== SLD5, DNA replication complex GINS protein SLD5, Saccharomyces cerevisiae [Q03406] ==

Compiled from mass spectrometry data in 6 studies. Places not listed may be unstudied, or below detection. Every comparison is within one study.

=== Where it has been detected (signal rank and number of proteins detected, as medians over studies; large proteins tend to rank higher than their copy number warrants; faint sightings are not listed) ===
- cultured cells; rank 2100 of 3300 (3 studies, 1900 to 2200)

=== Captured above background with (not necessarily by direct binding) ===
- GFP-Psf2 pull-down vs untagged control, S phase — anti-GFP pull-downs from Saccharomyces cerevisiae cells — 18000x (n=3)
- GFP-Psf2 pull-down vs untagged control, hydroxyurea-arrested S phase — anti-GFP pull-downs from Saccharomyces cerevisiae cells — 180000x (n=3)
- Mcm4-GFP pull-down vs untagged control, both untreated — GFP-trap pull-downs from Saccharomyces cerevisiae W303 cells — quantified only in Mcm4-GFP, untreated (n=4)
- Mcm4-GFP pull-down vs untagged control, both with MMS — GFP-trap pull-downs from Saccharomyces cerevisiae W303 cells — quantified only in Mcm4-GFP, MMS (n=3)
- FLAG-tagged Jlp2 pull-down vs HA-tagged Jlp2 control — anti-FLAG pull-downs from Saccharomyces cerevisiae cells — quantified only in Jlp2-FLAG (n=4)